Arabidopsis thaliana MSRB5 – Peptide methionine sulfoxide reductase B5

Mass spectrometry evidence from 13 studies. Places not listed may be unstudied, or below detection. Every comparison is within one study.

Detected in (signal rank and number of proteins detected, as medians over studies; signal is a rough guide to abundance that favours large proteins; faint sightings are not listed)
root: no. 1200 of 4700 (4 studies, 590 to 1600)
seedling: no. 1300 of 4700 (7 studies, 820 to 2900)
whole plant: no. 1900 of 7700 (2 studies, 1500 to 2200)

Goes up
150 mM NaCl for 2 days vs untreated, in Col-0, in seedlings of Arabidopsis thaliana Col-0: 2.3x (n=3)
150 mM NaCl for 2 days vs untreated, in bes1-D, in seedlings of Arabidopsis thaliana bes1-D mutant: 3.4x (n=3)
nitrogen starvation vs control with nitrogen, in Arabidopsis thaliana Col-0 plants: 1.8x (n=4)